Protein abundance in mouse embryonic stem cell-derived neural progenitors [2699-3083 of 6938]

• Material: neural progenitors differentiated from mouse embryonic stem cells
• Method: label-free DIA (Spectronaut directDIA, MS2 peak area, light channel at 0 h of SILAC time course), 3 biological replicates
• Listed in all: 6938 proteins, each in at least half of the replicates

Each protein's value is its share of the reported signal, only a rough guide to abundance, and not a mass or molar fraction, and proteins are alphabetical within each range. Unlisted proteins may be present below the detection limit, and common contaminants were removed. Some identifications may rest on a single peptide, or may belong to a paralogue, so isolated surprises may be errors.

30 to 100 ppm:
• Aaas Aladin [P58742]
• Aar2 Protein AAR2 homolog [Q9D2V5]
• Abcg2 Broad substrate specificity ATP-binding cassette transporter ABCG2 [Q7TMS5]
• Abr Active breakpoint cluster region-related protein [Q5SSL4]
• Abt1 Activator of basal transcription 1 [Q9QYL7]
• Acad8 Isobutyryl-CoA dehydrogenase, mitochondrial [Q9D7B6]
• Acat1 Acetyl-CoA acetyltransferase, mitochondrial [Q8QZT1]
• Adam10 Disintegrin and metalloproteinase domain-containing protein 10 [O35598]
• Adpgk ADP-dependent glucokinase [Q8VDL4]
• Aen Apoptosis-enhancing nuclease [Q9CZI9]
• Ago1 Protein argonaute-1 [Q8CJG1]
• Ago2 Protein argonaute-2 [Q8CJG0]
• Aip AH receptor-interacting protein [O08915]
• Ak6 Adenylate kinase isoenzyme 6 [Q8VCP8]
• Akap1 A-kinase anchor protein 1, mitochondrial [O08715]
• Amfr E3 ubiquitin-protein ligase AMFR [Q9R049]
• Ammecr1 Nuclear protein AMMECR1 [Q9JHT5]
• Amn Protein amnionless [Q99JB7]
• Amph Amphiphysin [Q7TQF7]
• Ankrd28 Serine/threonine-protein phosphatase 6 regulatory ankyrin repeat subunit A [Q505D1]
• Anln Anillin [Q8K298]
• Anxa4 Annexin A4 [P97429]
• Ap3d1 AP-3 complex subunit delta-1 [O54774]
• Ap3m1 AP-3 complex subunit mu-1 [Q9JKC8]
• Apaf1 Apoptotic protease-activating factor 1 [O88879]
• Apip Methylthioribulose-1-phosphate dehydratase [Q9WVQ5]
• Apoo MICOS complex subunit Mic26 [Q9DCZ4]
• Arfgap1 ADP-ribosylation factor GTPase-activating protein 1 [Q9EPJ9]
• Arhgap35 Rho GTPase-activating protein 35 [Q91YM2]
• Arid2 AT-rich interactive domain-containing protein 2 [E9Q7E2]
• Arl6 ADP-ribosylation factor-like protein 6 [O88848]
• Arl6ip5 PRA1 family protein 3 [Q8R5J9]
• Arl8a ADP-ribosylation factor-like protein 8A [Q8VEH3]
• Armc6 Armadillo repeat-containing protein 6 [Q8BNU0]
• Asf1a Histone chaperone ASF1A [Q9CQE6]
• Atf7ip Activating transcription factor 7-interacting protein 1 [Q7TT18]
• Atp13a1 Endoplasmic reticulum transmembrane helix translocase [Q9EPE9]
• Atxn7l3b Ataxin-7-like protein 3B [Q3UD01]
• Aurkaip1 Small ribosomal subunit protein mS38 [Q9DCJ7]
• Babam1 BRISC and BRCA1-A complex member 1 [Q3UI43]
• Baiap2l1 BAR/IMD domain-containing adapter protein 2-like 1 [Q9DBJ3]
• Bckdha 2-oxoisovalerate dehydrogenase subunit alpha, mitochondrial [P50136]
• Bcl7c B-cell CLL/lymphoma 7 protein family member C [O08664]
• Bles03 UPF0696 protein C11orf68 homolog [Q8VD62]
• Bod1l Biorientation of chromosomes in cell division protein 1-like 1 [E9Q6J5]
• Brd3 Bromodomain-containing protein 3 [Q8K2F0]
• Cab39l Calcium-binding protein 39-like [Q9DB16]
• Camlg Guided entry of tail-anchored proteins factor CAMLG [P49070]
• Camsap2 Calmodulin-regulated spectrin-associated protein 2 [Q8C1B1]
• Carhsp1 Calcium-regulated heat stable protein 1 [Q9CR86]
• Cbl E3 ubiquitin-protein ligase CBL [P22682]
• Ccdc137 Coiled-coil domain-containing protein 137 [Q8R0K4]
• Ccdc86 Coiled-coil domain-containing protein 86 [Q9JJ89]
• Cd2ap CD2-associated protein [Q9JLQ0]
• Cdc40 Pre-mRNA-processing factor 17 [Q9DC48]
• Cdh2 Cadherin-2 [P15116]
• Cdk16 Cyclin-dependent kinase 16 [Q04735]
• Cdk5rap3 CDK5 regulatory subunit-associated protein 3 [Q99LM2]
• Cdkn2aip CDKN2A-interacting protein [Q8BI72]
• Cecr2 Chromatin remodeling regulator CECR2 [E9Q2Z1]
• Cep131 Centrosomal protein of 131 kDa [Q62036]
• Cep43 Centrosomal protein 43 [Q66JX5]
• Cep55 Centrosomal protein of 55 kDa [Q8BT07]
• Chmp5 Charged multivesicular body protein 5 [Q9D7S9]
• Chmp7 Charged multivesicular body protein 7 [Q8R1T1]
• Chp1 Calcineurin B homologous protein 1 [P61022]
• Chpf Chondroitin sulfate synthase 2 [Q6IQX7]
• Cisd1 CDGSH iron-sulfur domain-containing protein 1 [Q91WS0]
• Ckb Creatine kinase B-type [Q04447]
• Clasp2 CLIP-associating protein 2 [Q8BRT1]
• Clpb Mitochondrial disaggregase [Q60649]
• Clptm1 Putative lipid scramblase CLPTM1 [Q8VBZ3]
• Cmc2 COX assembly mitochondrial protein 2 homolog [Q8K199]
• Cnot2 CCR4-NOT transcription complex subunit 2 [Q8C5L3]
• Commd2 COMM domain-containing protein 2 [Q8BXC6]
• Commd3 COMM domain-containing protein 3 [Q63829]
• Cops7b COP9 signalosome complex subunit 7b [Q8BV13]
• Coq9 Ubiquinone biosynthesis protein COQ9, mitochondrial [Q8K1Z0]
• Coro7 Coronin-7 [Q9D2V7]
• Cox15 Heme A synthase COX15 [Q8BJ03]
• Cox7a2l Cytochrome c oxidase subunit 7A2-like, mitochondrial [Q61387]
• Cpd Carboxypeptidase D [O89001]
• Cpox Oxygen-dependent coproporphyrinogen-III oxidase, mitochondrial [P36552]
• Crbn Protein cereblon [Q8C7D2]
• Crkl Crk-like protein [P47941]
• Cstf2t Cleavage stimulation factor subunit 2 tau variant [Q8C7E9]
• Ctps2 CTP synthase 2 [P70303]
• Ctsa Lysosomal protective protein [P16675]
• Ctu2 Cytoplasmic tRNA 2-thiolation protein 2 [Q3U308]
• Cwc25 Pre-mRNA-splicing factor CWC25 homolog [Q9DBF7]
• Cwf19l1 CWF19-like protein 1 [Q8CI33]
• Cyfip2 Cytoplasmic FMR1-interacting protein 2 [Q5SQX6]
• Cyp20a1 Cytochrome P450 20A1 [Q8BKE6]
• Dck Deoxycytidine kinase [P43346]
• Dctn5 Dynactin subunit 5 [Q9QZB9]
• Dcxr L-xylulose reductase [Q91X52]
• Dda1 DET1- and DDB1-associated protein 1 [Q9D9Z5]
• Ddx28 Probable ATP-dependent RNA helicase DDX28 [Q9CWT6]
• Dhx57 Putative ATP-dependent RNA helicase DHX57 [Q6P5D3]
• Dhx8 ATP-dependent RNA helicase DHX8 [A2A4P0]
• Dicer1 Endoribonuclease Dicer [Q8R418]
• Dido1 Death-inducer obliterator 1 [Q8C9B9]
• Dis3l2 DIS3-like exonuclease 2 [Q8CI75]
• Dlgap4 Disks large-associated protein 4 [B1AZP2]
• Dnajc24 DnaJ homolog subfamily C member 24 [Q91ZF0]
• Dohh Deoxyhypusine hydroxylase [Q99LN9]
• Dpp9 Dipeptidyl peptidase 9 [Q8BVG4]
• DSCC1 Sister chromatid cohesion protein DCC1 [Q14AI0]
• Dvl2 Segment polarity protein dishevelled homolog DVL-2 [Q60838]
• E2f4 Transcription factor E2F4 [Q8R0K9]
• Egln1 Egl nine homolog 1 [Q91YE3]
• Ehd2 EH domain-containing protein 2 [Q8BH64]
• Ehd4 EH domain-containing protein 4 [Q9EQP2]
• Ehmt2 Histone-lysine N-methyltransferase EHMT2 [Q9Z148]
• Eipr1 EARP and GARP complex-interacting protein 1 [Q8K0G5]
• Elmo2 Engulfment and cell motility protein 2 [Q8BHL5]
• Elp4 Elongator complex protein 4 [Q9ER73]
• Emc3 ER membrane protein complex subunit 3 [Q99KI3]
• Erc1 ELKS/Rab6-interacting/CAST family member 1 [Q99MI1]
• Ermp1 Endoplasmic reticulum metallopeptidase 1 [Q3UVK0]
• Exosc2 Exosome complex component RRP4 [Q8VBV3]
• Eya3 Protein phosphatase EYA3 [P97480]
• FAM120A Constitutive coactivator of PPAR-gamma-like protein 1 [Q6A0A9]
• Fam169a Soluble lamin-associated protein of 75 kDa [Q5XG69]
• Fam50a Protein FAM50A [Q9WV03]
• Farp1 FERM, ARHGEF and pleckstrin domain-containing protein 1 [F8VPU2]
• Fbxo30 F-box only protein 30 [Q8BJL1]
• Fcsk L-fucose kinase [Q7TMC8]
• Fdxr NADPH:adrenodoxin oxidoreductase, mitochondrial [Q61578]
• Fnbp4 Formin-binding protein 4 [Q6ZQ03]
• Foxp4 Forkhead box protein P4 [Q9DBY0]
• FRRS1 Ferric-chelate reductase 1 [Q8K385]
• Galnt7 N-acetylgalactosaminyltransferase 7 [Q80VA0]
• Gap43 Neuromodulin [P06837]
• Gemin2 Gem-associated protein 2 [Q9CQQ4]
• Gfer FAD-linked sulfhydryl oxidase ALR [P56213]
• Gfus GDP-L-fucose synthase [P23591]
• Ggct Gamma-glutamylcyclotransferase [Q9D7X8]
• Gins1 DNA replication complex GINS protein PSF1 [Q9CZ15]
• Git1 ARF GTPase-activating protein GIT1 [Q68FF6]
• Gja1 Gap junction alpha-1 protein [P23242]
• Gmppa Mannose-1-phosphate guanylyltransferase regulatory subunit alpha [Q922H4]
• Gmppb Mannose-1-phosphate guanylyltransferase catalytic subunit beta [Q8BTZ7]
• Gmpr GMP reductase 1 [Q9DCZ1]
• Gnai3 Guanine nucleotide-binding protein G(i) subunit alpha-3 [Q9DC51]
• Gng5 Guanine nucleotide-binding protein G(I)/G(S)/G(O) subunit gamma-5 [Q80SZ7]
• Gnpat Dihydroxyacetone phosphate acyltransferase [P98192]
• Gpc3 Glypican-3 [Q8CFZ4]
• Gpn1 GPN-loop GTPase 1 [Q8VCE2]
• Gpsm1 G-protein-signaling modulator 1 [Q6IR34]
• Gpt2 Alanine aminotransferase 2 [Q8BGT5]
• Grm1 Metabotropic glutamate receptor 1 [P97772]
• Gtse1 G2 and S phase-expressed protein 1 [Q8R080]
• Gusb Beta-glucuronidase [P12265]
• Hacd3 Very-long-chain (3R)-3-hydroxyacyl-CoA dehydratase 3 [Q8K2C9]
• Hacl1 2-hydroxyacyl-CoA lyase 1 [Q9QXE0]
• Haus7 HAUS augmin-like complex subunit 7 [Q8BKT8]
• Hccs Holocytochrome c-type synthase [P53702]
• Hdac6 Protein deacetylase HDAC6 [Q9Z2V5]
• Hdgfl3 Hepatoma-derived growth factor-related protein 3 [Q9JMG7]
• Herc4 Probable E3 ubiquitin-protein ligase HERC4 [Q6PAV2]
• Hint2 Adenosine 5'-monophosphoramidase HINT2 [Q9D0S9]
• Hmox1 Heme oxygenase 1 [P14901]
• Hoxb1 Homeobox protein Hox-B1 [P17919]
• Hoxb9 Homeobox protein Hox-B9 [P20615]
• Hspa13 Heat shock 70 kDa protein 13 [Q8BM72]
• Hspb1 Heat shock protein beta-1 [P14602]
• Iah1 Isoamyl acetate-hydrolyzing esterase 1 homolog [Q9DB29]
• Ift22 Intraflagellar transport protein 22 homolog [Q9DAI2]
• Ints12 Integrator complex subunit 12 [Q9D168]
• Ints8 Integrator complex subunit 8 [Q80V86]
• Ints9 Integrator complex subunit 9 [Q8K114]
• Irf2bp1 Interferon regulatory factor 2-binding protein 1 [Q8R3Y8]
• Irs2 Insulin receptor substrate 2 [P81122]
• Isg20l2 Interferon-stimulated 20 kDa exonuclease-like 2 [Q3U1G5]
• Isy1 Pre-mRNA-splicing factor ISY1 homolog [Q69ZQ2]
• Itsn1 Intersectin-1 [Q9Z0R4]
• Kctd1 BTB/POZ domain-containing protein KCTD1 [Q5M956]
• Kif14 Kinesin-like protein KIF14 [L0N7N1]
• Kin DNA/RNA-binding protein KIN17 [Q8K339]
• Klc2 Kinesin light chain 2 [O88448]
• Knstrn Small kinetochore-associated protein [Q9D9Z1]
• Kpna6 Importin subunit alpha-7 [O35345]
• Lamtor5 Ragulator complex protein LAMTOR5 [Q9D1L9]
• Lims1 LIM and senescent cell antigen-like-containing domain protein 1 [Q99JW4]
• Lrp2 Low-density lipoprotein receptor-related protein 2 [A2ARV4]
• Lrp8 Low-density lipoprotein receptor-related protein 8 [Q924X6]
• Mad1l1 Mitotic spindle assembly checkpoint protein MAD1 [Q9WTX8]
• Map3k20 Mitogen-activated protein kinase kinase kinase 20 [Q9ESL4]
• Mapre2 Microtubule-associated protein RP/EB family member 2 [Q8R001]
• Mark3 MAP/microtubule affinity-regulating kinase 3 [Q03141]
• Mepce 7SK snRNA methylphosphate capping enzyme [Q8K3A9]
• Mex3b RNA-binding protein MEX3B [Q69Z36]
• Mical1 [F-actin]-monooxygenase MICAL1 [Q8VDP3]
• Micos10 MICOS complex subunit Mic10 [Q7TNS2]
• Mob2 MOB kinase activator 2 [Q8VI63]
• Morc2a ATPase MORC2A [Q69ZX6]
• Morc3 MORC family CW-type zinc finger protein 3 [F7BJB9]
• Mphosph8 M-phase phosphoprotein 8 [Q3TYA6]
• Mrpl15 Large ribosomal subunit protein uL15m [Q9CPR5]
• Mrpl17 Large ribosomal subunit protein bL17m [Q9D8P4]
• Mrpl19 Large ribosomal subunit protein bL19m [Q9D338]
• Mrpl35 Large ribosomal subunit protein bL35m [Q9CQL6]
• Mrpl39 Large ribosomal subunit protein mL39 [Q9JKF7]
• Mrpl40 Large ribosomal subunit protein mL40 [Q9Z2Q5]
• Mrpl45 Large ribosomal subunit protein mL45 [Q9D0Q7]
• Mrpl49 Large ribosomal subunit protein mL49 [Q9CQ40]
• Mrpl58 Large ribosomal subunit protein mL62 [Q8R035]
• Mrps10 Small ribosomal subunit protein uS10m [Q80ZK0]
• Mrps2 Small ribosomal subunit protein uS2m [Q924T2]
• mt-Nd3 NADH-ubiquinone oxidoreductase chain 3 [P03899]
• Mtarc2 Mitochondrial amidoxime reducing component 2 [Q922Q1]
• Mtmr9 Myotubularin-related protein 9 [Q9Z2D0]
• Myo1c Unconventional myosin-Ic [Q9WTI7]
• Naa30 N-alpha-acetyltransferase 30 [Q8CES0]
• Ncapg2 Condensin-2 complex subunit G2 [Q6DFV1]
• Nck1 SH2/SH3 adapter protein Nck1 [Q99M51]
• Ndc80 Kinetochore protein NDC80 homolog [Q9D0F1]
• Ndn Necdin [P25233]
• Ndufa6 NADH dehydrogenase [ubiquinone] 1 alpha subcomplex subunit 6 [Q9CQZ5]
• Ndufaf2 NADH dehydrogenase [ubiquinone] 1 alpha subcomplex assembly factor 2 [Q59J78]
• Ndufs7 NADH dehydrogenase [ubiquinone] iron-sulfur protein 7, mitochondrial [Q9DC70]
• Nek3 Serine/threonine-protein kinase Nek3 [Q9R0A5]
• Nek4 Serine/threonine-protein kinase Nek4 [Q9Z1J2]
• Nhlrc2 NHL repeat-containing protein 2 [Q8BZW8]
• Nipbl Nipped-B-like protein [Q6KCD5]
• Nipsnap3b Protein NipSnap homolog 3B [Q9CQE1]
• Nisch Nischarin [Q80TM9]
• Nln Neurolysin, mitochondrial [Q91YP2]
• Noc4l Nucleolar complex protein 4 homolog [Q8BHY2]
• Nr2f6 Nuclear receptor subfamily 2 group F member 6 [P43136]
• Nsd2 Histone-lysine N-methyltransferase NSD2 [Q8BVE8]
• Nsun7 Putative methyltransferase NSUN7 [Q14AW5]
• Ntan1 Protein N-terminal asparagine amidohydrolase [Q64311]
• Orc4 Origin recognition complex subunit 4 [O88708]
• Osbpl9 Oxysterol-binding protein-related protein 9 [A2A8Z1]
• Ovca2 Esterase OVCA2 [Q9D7E3]
• P4ha2 Prolyl 4-hydroxylase subunit alpha-2 [Q60716]
• Pak4 Serine/threonine-protein kinase PAK 4 [Q8BTW9]
• Paox Peroxisomal N(1)-acetyl-spermine/spermidine oxidase [Q8C0L6]
• Pccb Propionyl-CoA carboxylase beta chain, mitochondrial [Q99MN9]
• Pcmt1 Protein-L-isoaspartate(D-aspartate) O-methyltransferase [P23506]
• Pdcd2 Programmed cell death protein 2 [P46718]
• Pdcl Phosducin-like protein [Q9DBX2]
• Pgm2 Phosphopentomutase [Q7TSV4]
• Phf23 PHD finger protein 23 [Q8BSN5]
• Phpt1 14 kDa phosphohistidine phosphatase [Q9DAK9]
• Phrf1 PHD and RING finger domain-containing protein 1 [A6H619]
• Pih1d1 PIH1 domain-containing protein 1 [Q9CQJ2]
• Pip4k2b Phosphatidylinositol 5-phosphate 4-kinase type-2 beta [Q80XI4]
• Pip4p2 Type 2 phosphatidylinositol 4,5-bisphosphate 4-phosphatase [Q9CZX7]
• Pipox Peroxisomal sarcosine oxidase [Q9D826]
• Plcg1 1-phosphatidylinositol 4,5-bisphosphate phosphodiesterase gamma-1 [Q62077]
• Plekha7 Pleckstrin homology domain-containing family A member 7 [Q3UIL6]
• Plxna1 Plexin-A1 [P70206]
• Polr1g DNA-directed RNA polymerase I subunit RPA34 [Q76KJ5]
• Polr3d DNA-directed RNA polymerase III subunit RPC4 [Q91WD1]
• Ppa2 Inorganic pyrophosphatase 2, mitochondrial [Q91VM9]
• Ppfia2 Liprin-alpha-2 [Q8BSS9]
• Ppil4 Peptidyl-prolyl cis-trans isomerase-like 4 [Q9CXG3]
• Ppip5k2 Inositol hexakisphosphate and diphosphoinositol-pentakisphosphate kinase 2 [Q6ZQB6]
• Ppm1b Protein phosphatase 1B [P36993]
• Ppm1f Protein phosphatase 1F [Q8CGA0]
• Ppp1r8 Nuclear inhibitor of protein phosphatase 1 [Q8R3G1]
• Preb Guanine nucleotide-exchange factor SEC12 [Q9WUQ2]
• Prmt3 Protein arginine N-methyltransferase 3 [Q922H1]
• Prmt7 Protein arginine N-methyltransferase 7 [Q922X9]
• Prom1 Prominin-1 [O54990]
• Prp4k Serine/threonine-protein kinase PRP4 homolog [Q61136]
• Prrc2b Protein PRRC2B [Q7TPM1]
• Ptk2 Focal adhesion kinase 1 [P34152]
• Ptpn2 Tyrosine-protein phosphatase non-receptor type 2 [Q06180]
• Pus1 Pseudouridylate synthase 1 homolog [Q9WU56]
• Pwwp3a PWWP domain-containing DNA repair factor 3A [Q6DID5]
• Q3TQI7 Splicing factor C9orf78 homolog
• Q91WD4 UPF0415 protein C7orf25 homolog
• Qrich1 Transcriptional regulator QRICH1 [Q3UA37]
• Rab23 Ras-related protein Rab-23 [P35288]
• Rab4b Ras-related protein Rab-4B [Q91ZR1]
• Rabgap1 Rab GTPase-activating protein 1 [A2AWA9]
• Rabl6 Rab-like protein 6 [Q5U3K5]
• Racgap1 Rac GTPase-activating protein 1 [Q9WVM1]
• Rassf2 Ras association domain-containing protein 2 [Q8BMS9]
• Rbbp5 Retinoblastoma-binding protein 5 [Q8BX09]
• Rbm27 RNA-binding protein 27 [Q5SFM8]
• Rbm5 RNA-binding protein 5 [Q91YE7]
• Rbm7 RNA-binding protein 7 [Q9CQT2]
• Rbpj Recombining binding protein suppressor of hairless [P31266]
• Rcbtb2 RCC1 and BTB domain-containing protein 2 [Q99LJ7]
• Reep5 Receptor expression-enhancing protein 5 [Q60870]
• Rel Proto-oncogene c-Rel [P15307]
• Reps1 RalBP1-associated Eps domain-containing protein 1 [O54916]
• Rexo2 Oligoribonuclease, mitochondrial [Q9D8S4]
• Rhot2 Mitochondrial Rho GTPase 2 [Q8JZN7]
• Rnf20 E3 ubiquitin-protein ligase BRE1A [Q5DTM8]
• Rnf40 E3 ubiquitin-protein ligase BRE1B [Q3U319]
• Ror2 Tyrosine-protein kinase transmembrane receptor ROR2 [Q9Z138]
• Rpap1 RNA polymerase II-associated protein 1 [Q80TE0]
• Rpf1 Ribosome production factor 1 [Q7TND5]
• Rpp38 Ribonuclease P protein subunit p38 [Q80UU2]
• Rpusd2 Pseudouridylate synthase RPUSD2 [Q149F1]
• Rragc Ras-related GTP-binding protein C [Q99K70]
• Rsrc2 Arginine/serine-rich coiled-coil protein 2 [A2RTL5]
• Sall1 Sal-like protein 1 [Q9ER74]
• Sars2 Serine--tRNA ligase, mitochondrial [Q9JJL8]
• Scamp3 Secretory carrier-associated membrane protein 3 [O35609]
• Sccpdh Saccharopine dehydrogenase-like oxidoreductase [Q8R127]
• Scrn1 Secernin-1 [Q9CZC8]
• Selenoh Selenoprotein H [Q3UQA7]
• Septin6 Septin-6 [Q9R1T4]
• Setd1a Histone-lysine N-methyltransferase SETD1A [E9PYH6]
• Setdb1 Histone-lysine N-methyltransferase SETDB1 [O88974]
• Sh3pxd2b SH3 and PX domain-containing protein 2B [A2AAY5]
• Slc12a2 Solute carrier family 12 member 2 [P55012]
• Slc39a10 Zinc transporter ZIP10 [Q6P5F6]
• Slc39a7 Zinc transporter SLC39A7 [Q31125]
• Slk STE20-like serine/threonine-protein kinase [O54988]
• Smad1 Mothers against decapentaplegic homolog 1 [P70340]
• Smad4 Mothers against decapentaplegic homolog 4 [P97471]
• Smap1 Stromal membrane-associated protein 1 [Q91VZ6]
• Smarcad1 SWI/SNF-related matrix-associated actin-dependent regulator of chromatin subfamily A containing DEAD/H box 1 [Q04692]
• Smc1b Structural maintenance of chromosomes protein 1B [Q920F6]
• Sntb2 Beta-2-syntrophin [Q61235]
• Soat1 Sterol O-acyltransferase 1 [Q61263]
• Sord Sorbitol dehydrogenase [Q64442]
• Sort1 Sortilin [Q6PHU5]
• Sos1 Son of sevenless homolog 1 [Q62245]
• Sptlc2 Serine palmitoyltransferase 2 [P97363]
• Srbd1 S1 RNA-binding domain-containing protein 1 [Q497V5]
• Ss18 Protein SSXT [Q62280]
• Stam Signal transducing adapter molecule 1 [P70297]
• Stam2 Signal transducing adapter molecule 2 [O88811]
• Stk3 Serine/threonine-protein kinase 3 [Q9JI10]
• Strn Striatin [O55106]
• Strn3 Striatin-3 [Q9ERG2]
• Stx7 Syntaxin-7 [O70439]
• Stx8 Syntaxin-8 [O88983]
• Suv39h1 Histone-lysine N-methyltransferase SUV39H1 [O54864]
• Syf2 Pre-mRNA-splicing factor SYF2 [Q9D198]
• Szrd1 SUZ RNA-binding domain-containing [Q6NXN1]
• Taf12 Transcription initiation factor TFIID subunit 12 [Q8VE65]
• Taf5l TAF5-like RNA polymerase II p300/CBP-associated factor-associated factor 65 kDa subunit 5L [Q91WQ5]
• Tars2 Threonine--tRNA ligase, mitochondrial [Q3UQ84]
• Tbl2 Transducin beta-like protein 2 [Q9R099]
• Tbp TATA-box-binding protein [P29037]
• Terf2 Telomeric repeat-binding factor 2 [O35144]
• Tex30 Testis-expressed protein 30 [Q3TUU5]
• Thada tRNA (32-2'-O)-methyltransferase regulator THADA [A8C756]
• Thyn1 Thymocyte nuclear protein 1 [Q91YJ3]
• Tigar Fructose-2,6-bisphosphatase TIGAR [Q8BZA9]
• Timm10 Mitochondrial import inner membrane translocase subunit Tim10 [P62073]
• Tle3 Transducin-like enhancer protein 3 [Q08122]
• Tmem70 Transmembrane protein 70, mitochondrial [Q921N7]
• Tmem9 Proton-transporting V-type ATPase complex assembly regulator TMEM9 [Q9CR23]
• Toe1 Target of EGR1 protein 1 [Q9D2E2]
• Tpp1 Tripeptidyl-peptidase 1 [O89023]
• Trappc4 Trafficking protein particle complex subunit 4 [Q9ES56]
• Trim25 E3 ubiquitin/ISG15 ligase TRIM25 [Q61510]
• Trmt6 tRNA (adenine(58)-N(1))-methyltransferase non-catalytic subunit TRM6 [Q8CE96]
• Tsen34 tRNA-splicing endonuclease subunit Sen34 [Q8BMZ5]
• Tsen54 tRNA-splicing endonuclease subunit Sen54 [Q8C2A2]
• Tssc4 U5 small nuclear ribonucleoprotein TSSC4 [Q9JHE7]
• Tubgcp3 Gamma-tubulin complex component 3 [P58854]
• Tut4 Terminal uridylyltransferase 4 [B2RX14]
• Twf2 Twinfilin-2 [Q9Z0P5]
• Ubac2 Ubiquitin-associated domain-containing protein 2 [Q8R1K1]
• Ube2g1 Ubiquitin-conjugating enzyme E2 G1 [P62254]
• Ube2r2 Ubiquitin-conjugating enzyme E2 R2 [Q6ZWZ2]
• Ubr5 E3 ubiquitin-protein ligase UBR5 [Q80TP3]
• Uck1 Uridine-cytidine kinase 1 [P52623]
• Usp48 Ubiquitin carboxyl-terminal hydrolase 48 [Q3V0C5]
• Vcpip1 Deubiquitinating protein VCPIP1 [Q8CDG3]
• Vps51 Vacuolar protein sorting-associated protein 51 homolog [Q3UVL4]
• Wipi2 WD repeat domain phosphoinositide-interacting protein 2 [Q80W47]
• Wnk1 Serine/threonine-protein kinase WNK1 [P83741]
• Wtap Pre-mRNA-splicing regulator WTAP [Q9ER69]
• Yap1 Transcriptional coactivator YAP1 [P46938]
• Ylpm1 YLP motif-containing protein 1 [Q9R0I7]
• Ythdf1 YTH domain-containing family protein 1 [P59326]
• Zc3hav1l Zinc finger CCCH-type antiviral protein 1-like [Q8BFR1]
• Zeb2 Zinc finger E-box-binding homeobox 2 [Q9R0G7]
• Zfand6 AN1-type zinc finger protein 6 [Q9DCH6]
• Znf462 Zinc finger protein 462 [B1AWL2]
• Znf638 Zinc finger protein 638 [Q61464]
• Znf830 Zinc finger protein 830 [Q8R1N0]